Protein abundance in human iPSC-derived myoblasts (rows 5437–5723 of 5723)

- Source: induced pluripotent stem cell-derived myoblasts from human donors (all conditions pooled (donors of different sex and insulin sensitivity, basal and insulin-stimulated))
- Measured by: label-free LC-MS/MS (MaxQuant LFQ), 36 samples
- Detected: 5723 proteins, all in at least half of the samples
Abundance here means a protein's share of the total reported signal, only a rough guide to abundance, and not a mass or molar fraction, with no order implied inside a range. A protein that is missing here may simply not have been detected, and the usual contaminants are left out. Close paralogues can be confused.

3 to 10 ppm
ADAMTSL4 (ADAMTS-like protein 4); ATG101 (Autophagy-related protein 101); BUB1 (Mitotic checkpoint serine/threonine-protein kinase BUB1); CIZ1 (Cip1-interacting zinc finger protein); CMIP (C-Maf-inducing protein); EPHB2 (Ephrin type-B receptor 2); ERO1B (ERO1-like protein beta); ETS1 (Protein C-ets-1); FGD1 (FYVE, RhoGEF and PH domain-containing protein 1); FYTTD1 (UAP56-interacting factor); HYI (Putative hydroxypyruvate isomerase).
IFIT1 (Antiviral innate immune response effector IFIT1); ITFG1 (T-cell immunomodulatory protein); ITM2C (Integral membrane protein 2C); KBTBD4 (Kelch repeat and BTB domain-containing protein 4); LARP1B (La-related protein 1B); MED18 (Mediator of RNA polymerase II transcription subunit 18); PNKD (Probable thioesterase PNKD); RAPGEF1 (Rap guanine nucleotide exchange factor 1); RBMXL1 (RNA binding motif protein, X-linked-like-1); SLC30A9 (Proton-coupled zinc antiporter SLC30A9, mitochondrial); SPRY4 (Protein sprouty homolog 4).
TCF3 (Transcription factor E2-alpha); WDFY2 (WD repeat and FYVE domain-containing protein 2); YOD1 (Ubiquitin thioesterase OTU1); ZFP91 (E3 ubiquitin-protein ligase ZFP91); ZNF800 (Zinc finger protein 800).

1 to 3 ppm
ABCB6 (ATP-binding cassette sub-family B member 6); ABCC5 (ATP-binding cassette sub-family C member 5); ABCG2 (Broad substrate specificity ATP-binding cassette transporter ABCG2); ABL2 (Tyrosine-protein kinase ABL2); ADCY6/ADCY5 (Adenylate cyclase type 6); ALG10/ALG10B (Dol-P-Glc:Glc(2)Man(9)GlcNAc(2)-PP-Dol alpha-1,2-glucosyltransferase); ALG12 (Dol-P-Man:Man(7)GlcNAc(2)-PP-Dol alpha-1,6-mannosyltransferase); ALKBH4 (Alpha-ketoglutarate-dependent dioxygenase alkB homolog 4); AMFR (E3 ubiquitin-protein ligase AMFR); ANKRD1 (Ankyrin repeat domain-containing protein 1); AP4E1 (AP-4 complex subunit epsilon-1).
APOBEC3F/APOBEC3D (DNA dC->dU-editing enzyme APOBEC-3F); ARB2A (Cotranscriptional regulator ARB2A); ARHGAP29 (Rho GTPase-activating protein 29); ARHGEF5 (Rho guanine nucleotide exchange factor 5); ARL5B (ADP-ribosylation factor-like protein 5B); ASB6 (Ankyrin repeat and SOCS box protein 6); ATAD2B (ATPase family AAA domain-containing protein 2B); ATL1 (Atlastin-1); ATP6V0C (V-type proton ATPase 16 kDa proteolipid subunit c); AURKA (Aurora kinase A); BAG1 (BAG family molecular chaperone regulator 1).
BBX (HMG box transcription factor BBX); BCAR3 (Breast cancer anti-estrogen resistance protein 3); BCHE (Cholinesterase); BET1L (BET1-like protein); BIRC2 (Baculoviral IAP repeat-containing protein 2); BRMS1L (Breast cancer metastasis-suppressor 1-like protein); BRPF1 (Peregrin); BTN2A1/BTN2A2 (Butyrophilin subfamily 2 member A1); C1orf21 (Uncharacterized protein C1orf21); C2orf69 (Mitochondrial protein C2orf69); C9orf40 (Uncharacterized protein C9orf40).
CAB39L (Calcium-binding protein 39-like); CALB2 (Calretinin); CASTOR1 (Cytosolic arginine sensor for mTORC1 subunit 1); CAVIN4 (Caveolae-associated protein 4); CBX2 (Chromobox protein homolog 2); CD82 (CD82 antigen); CDCA5 (Sororin); CDH5 (Cadherin-5); CDK5RAP1 (Mitochondrial tRNA methylthiotransferase CDK5RAP1); CDK7 (Cyclin-dependent kinase 7); CEBPZOS (Protein CEBPZOS).
CHAC2 (Glutathione-specific gamma-glutamylcyclotransferase 2); CHEK1 (Serine/threonine-protein kinase Chk1); CIAO3 (Cytosolic iron-sulfur assembly component 3); CLIC6 (Chloride intracellular channel protein 6); CMC2 (COX assembly mitochondrial protein 2 homolog); CNOT8 (CCR4-NOT transcription complex subunit 8); COL14A1 (Collagen alpha-1(XIV) chain); COL8A1 (Collagen alpha-1(VIII) chain); CPEB2 (Cytoplasmic polyadenylation element-binding protein 2); CRTC1 (CREB-regulated transcription coactivator 1); DAGLB (Diacylglycerol lipase-beta).
DCAF5 (DDB1- and CUL4-associated factor 5); DCBLD1 (Discoidin, CUB and LCCL domain-containing protein 1); DCUN1D3 (DCN1-like protein 3); DDR1 (Epithelial discoidin domain-containing receptor 1); DDX59 (Probable ATP-dependent RNA helicase DDX59); DNAJB14 (DnaJ homolog subfamily B member 14); DNAJC21 (DnaJ homolog subfamily C member 21); DNTTIP1 (Deoxynucleotidyltransferase terminal-interacting protein 1); DPH6 (Diphthine--ammonia ligase); EDIL3 (EGF-like repeat and discoidin I-like domain-containing protein 3); EDNRA (Endothelin-1 receptor).
EFHD1 (EF-hand domain-containing protein D1); EHD3 (EH domain-containing protein 3); EMC4 (ER membrane protein complex subunit 4); EPG5 (Ectopic P granules protein 5 homolog); EPHA4 (Ephrin type-A receptor 4); FAM107B (Protein FAM107B); FAM118A (Protein FAM118A); FAM210B (Protein FAM210B, mitochondrial); FANCD2 (Fanconi anemia group D2 protein); FBXO21 (F-box only protein 21); FBXW8 (F-box/WD repeat-containing protein 8).
FCSK (L-fucose kinase); FDX1 (Adrenodoxin, mitochondrial); FEM1B (Protein fem-1 homolog B); FEZ2 (Fasciculation and elongation protein zeta-2); FITM2 (Acyl-coenzyme A diphosphatase FITM2); FIZ1 (Flt3-interacting zinc finger protein 1); GATAD1 (GATA zinc finger domain-containing protein 1); GDPGP1 (GDP-D-glucose phosphorylase 1); GIGYF1 (GRB10-interacting GYF protein 1); GPAT3 (Glycerol-3-phosphate acyltransferase 3); GPATCH1 (G patch domain-containing protein 1).
GSTA4 (Glutathione S-transferase A4); GTF2H3 (General transcription factor IIH subunit 3); GTPBP3 (5-taurinomethyluridine-[tRNA] synthase subunit GTPB3, mitochondrial); HEATR5A (HEAT repeat-containing protein 5A); HELZ (Probable helicase with zinc finger domain); HSD17B8 ((3R)-3-hydroxyacyl-CoA dehydrogenase); IFT122 (Intraflagellar transport protein 122 homolog); IFT46 (Intraflagellar transport protein 46 homolog); INPP5K (Inositol polyphosphate 5-phosphatase K); INTS8 (Integrator complex subunit 8); IRAK4 (Interleukin-1 receptor-associated kinase 4).
IRF6 (Interferon regulatory factor 6); ITGB2 (Integrin beta-2); JAG1 (Protein jagged-1); JCAD (Junctional cadherin 5-associated protein); JUND/JUN (Transcription factor JunD); KATNB1 (Katanin p80 WD40 repeat-containing subunit B1); KBTBD11 (Kelch repeat and BTB domain-containing protein 11); KRTCAP2 (Dolichyl-diphosphooligosaccharide--protein glycosyltransferase subunit KCP2); L1TD1 (LINE-1 type transposase domain-containing protein 1); LENG1 (Leukocyte receptor cluster member 1); LRIG1 (Leucine-rich repeats and immunoglobulin-like domains protein 1).
LYRM4 (LYR motif-containing protein 4); LZTS2 (Leucine zipper putative tumor suppressor 2); MAD2L1BP (MAD2L1-binding protein); MAK16 (Protein MAK16 homolog); MALT1 (Mucosa-associated lymphoid tissue lymphoma translocation protein 1); MAU2 (MAU2 chromatid cohesion factor homolog); MCL1 (Induced myeloid leukemia cell differentiation protein Mcl-1); MCUR1 (Mitochondrial calcium uniporter regulator 1); MED30 (Mediator of RNA polymerase II transcription subunit 30); MED4 (Mediator of RNA polymerase II transcription subunit 4); METTL14 (N(6)-adenosine-methyltransferase non-catalytic subunit METTL14).
MINDY3 (Ubiquitin carboxyl-terminal hydrolase MINDY-3); MIS12 (Protein MIS12 homolog); MOCS2 (Molybdopterin synthase catalytic subunit); MON1B (Vacuolar fusion protein MON1 homolog B); MROH1 (Maestro heat-like repeat-containing protein family member 1); MRTFA (Myocardin-related transcription factor A); NAALAD2 (N-acetylated-alpha-linked acidic dipeptidase 2); NADK (NAD kinase); NCAPH2 (Condensin-2 complex subunit H2); NDN (Necdin); NDRG2 (Protein NDRG2).
NFATC2IP (NFATC2-interacting protein); NFX1 (Transcriptional repressor NF-X1); NPNT (Nephronectin); NR2F2 (COUP transcription factor 2); ODF2 (Outer dense fiber protein 2); OFD1 (Centriole and centriolar satellite protein OFD1); OXSM (3-oxoacyl-[acyl-carrier-protein] synthase, mitochondrial); PALMD (Palmdelphin); PAN2 (PAN2-PAN3 deadenylation complex catalytic subunit PAN2); PCDHB2 (Protocadherin beta-2); PCOLCE (Procollagen C-endopeptidase enhancer 1).
PDE1C (Dual specificity calcium/calmodulin-dependent 3',5'-cyclic nucleotide phosphodiesterase 1C); PECR (Peroxisomal trans-2-enoyl-CoA reductase); PEX1 (Peroxisomal ATPase PEX1); PHACTR2 (Phosphatase and actin regulator 2); PHF1 (PHD finger protein 1); PHF2 (Lysine-specific demethylase PHF2); PHKA2 (Phosphorylase b kinase regulatory subunit alpha, liver isoform); PHLDA3 (Pleckstrin homology-like domain family A member 3); PHYHIPL (Phytanoyl-CoA hydroxylase-interacting protein-like); PIGU (GPI-anchor transamidase component PIGU); PIK3CA (Phosphatidylinositol 4,5-bisphosphate 3-kinase catalytic subunit alpha isoform).
PIPSL (Putative PIP5K1A and PSMD4-like protein); PKP4 (Plakophilin-4); PLD2 (Phospholipase D2); PLEKHF2 (Pleckstrin homology domain-containing family F member 2); PMS2 (Mismatch repair endonuclease PMS2); PNMA1 (Paraneoplastic antigen Ma1); POLE (DNA polymerase epsilon catalytic subunit A); PPCDC (Phosphopantothenoylcysteine decarboxylase); PPHLN1 (Periphilin-1); PRKD1 (Serine/threonine-protein kinase D1); PRPF38B (Pre-mRNA-splicing factor 38B).
PSMG4 (Proteasome assembly chaperone 4); PTPN6 (Tyrosine-protein phosphatase non-receptor type 6); PUSL1 (tRNA pseudouridine synthase-like 1); QSER1 (Glutamine and serine-rich protein 1); QTRT1 (Queuine tRNA-ribosyltransferase catalytic subunit 1); RAB28 (Ras-related protein Rab-28); RAMAC (RNA guanine-N7 methyltransferase activating subunit); RBMS2 (RNA-binding motif, single-stranded-interacting protein 2); RBPMS2 (RNA-binding protein with multiple splicing 2); RCOR2 (REST corepressor 2); RFX1 (MHC class II regulatory factor RFX1).
RFXANK (DNA-binding protein RFXANK); RGPD3 (RanBP2-like and GRIP domain-containing protein 3); RNPC3 (RNA-binding region-containing protein 3); RPP25L (Ribonuclease P protein subunit p25-like protein); RPS19BP1 (Active regulator of SIRT1); RSBN1L (Lysine-specific demethylase RSBN1L); SAMD1 (Sterile alpha motif domain-containing protein 1); SAMD4A (Protein Smaug homolog 1); SAV1 (Protein salvador homolog 1); SCAI (Protein SCAI); SCARF1 (Scavenger receptor class F member 1).
SESN3 (Sestrin-3); SETMAR (Histone-lysine N-methyltransferase SETMAR); SH3BGRL2 (SH3 domain-binding glutamic acid-rich-like protein 2); SINHCAF (SIN3-HDAC complex-associated factor); SLC12A9 (Solute carrier family 12 member 9); SLC25A17 (Peroxisomal membrane protein PMP34); SLC25A32 (Solute carrier family 25 member 32); SLC25A46 (Mitochondrial outer membrane protein SLC25A46); SLC33A1 (Acetyl-coenzyme A transporter 1); SLC38A9 (Neutral amino acid transporter 9); SLC4A2 (Anion exchange protein 2).
SLC6A6 (Sodium- and chloride-dependent taurine transporter); SMAD3 (Mothers against decapentaplegic homolog 3); SMPD1 (Sphingomyelin phosphodiesterase); SNUPN (Snurportin-1); SNX21 (Sorting nexin-21); SOX4/SOX11 (Transcription factor SOX-4); SPDL1 (Protein Spindly); SPIRE1 (Protein spire homolog 1); SPPL2B (Signal peptide peptidase-like 2B); STARD10 (START domain-containing protein 10); SV2A (Synaptic vesicle glycoprotein 2A).
SYNPO (Synaptopodin); SYT1 (Synaptotagmin-1); SYTL4 (Synaptotagmin-like protein 4); SYVN1 (E3 ubiquitin-protein ligase synoviolin); TAF9B (Transcription initiation factor TFIID subunit 9B); TARS3 (Threonine--tRNA ligase 2, cytoplasmic); TBCK (TBC domain-containing protein kinase-like protein); THAP11 (THAP domain-containing protein 11); TMEM115 (Transmembrane protein 115); TMEM177 (Transmembrane protein 177); TMEM68 (DGAT1/2-independent enzyme synthesizing storage lipids).
TNFRSF10C (Tumor necrosis factor receptor superfamily member 10C); TNFRSF10D (Tumor necrosis factor receptor superfamily member 10D); TOP3B (DNA topoisomerase 3-beta-1); TOR2A (Torsin-2A); TOX4/TOX3/TOX/… (TOX high mobility group box family member 4); TRIT1 (tRNA dimethylallyltransferase); TSC22D1 (TSC22 domain family protein 1); TSR2 (Pre-rRNA-processing protein TSR2 homolog); TUT1 (Speckle targeted PIP5K1A-regulated poly(A) polymerase); UBA7 (Ubiquitin-like modifier-activating enzyme 7); UGCG (Ceramide glucosyltransferase).
USP46 (Ubiquitin carboxyl-terminal hydrolase 46); VARS2 (Valine--tRNA ligase, mitochondrial); VGLL4 (Transcription cofactor vestigial-like protein 4); WDFY3 (WD repeat and FYVE domain-containing protein 3); WDR41 (WD repeat-containing protein 41); WDR59 (GATOR2 complex protein WDR59); WDR7 (WD repeat-containing protein 7); WNT5A (Protein Wnt-5a); WWOX (WW domain-containing oxidoreductase); XYLB (Xylulose kinase); YIPF1 (Protein YIPF1).
YRDC (Threonylcarbamoyl-AMP synthase); ZBTB7B (Zinc finger and BTB domain-containing protein 7B); ZFAND2B (AN1-type zinc finger protein 2B); ZFAND3 (AN1-type zinc finger protein 3); ZFAND5 (AN1-type zinc finger protein 5); ZFTRAF1 (Zinc finger TRAF-type-containing protein 1); ZFX/ZFY (Zinc finger X-chromosomal protein); ZHX3 (Zinc fingers and homeoboxes protein 3); ZKSCAN8 (Zinc finger protein with KRAB and SCAN domains 8); ZNF131 (Zinc finger protein 131); ZNF644 (Zinc finger protein 644).

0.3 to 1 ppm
CBX8 (Chromobox protein homolog 8); DDX55 (ATP-dependent RNA helicase DDX55); GTPBP8 (GTP-binding protein 8); RIC1 (Guanine nucleotide exchange factor subunit RIC1); SLC25A29 (Mitochondrial basic amino acids transporter); SMG5 (Nonsense-mediated mRNA decay factor SMG5); TDRD7 (Tudor domain-containing protein 7).